Gallus gallus RAD54B DNA repair and recombination protein RAD54B

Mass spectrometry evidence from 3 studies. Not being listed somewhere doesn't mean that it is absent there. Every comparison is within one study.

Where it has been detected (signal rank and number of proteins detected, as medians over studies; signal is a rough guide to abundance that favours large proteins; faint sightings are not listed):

- DT40 cells [#2500 of 5100 (2 studies, 1900 to 3000)]
- bursa of Fabricius (Gallus gallus with Reticuloendotheliosis virus) [#2900 of 5600 (1 study)]

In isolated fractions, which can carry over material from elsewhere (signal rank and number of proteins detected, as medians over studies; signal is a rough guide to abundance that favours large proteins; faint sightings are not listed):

- DT40 cells, chromatin [#530 of 4200 (1 study)]